== F1F0 ATP synthase epsilon subunit (ATP15), Chlamydomonas reinhardtii [CHLRE_10g420700v5] ==

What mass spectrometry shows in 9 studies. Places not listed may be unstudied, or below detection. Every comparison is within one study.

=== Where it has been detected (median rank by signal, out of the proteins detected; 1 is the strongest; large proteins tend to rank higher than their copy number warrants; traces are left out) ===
- cultured cells — #770 of 1900 (8 studies, middle half 530 to 840)

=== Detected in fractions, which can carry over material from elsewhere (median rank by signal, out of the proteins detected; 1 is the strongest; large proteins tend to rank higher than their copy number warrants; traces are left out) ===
- cultured cells, mitochondria — #88 of 600 (1 study)
- cultured cells, thylakoid membranes — #280 of 1300 (1 study)

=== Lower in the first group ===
- high light for 24 h vs normal light, in Chlamydomonas reinhardtii cells grown photoautotrophically in TP medium (strains CC-124, CC-125 and CC-4375 IFT46::YFP): 1.6× (n=12)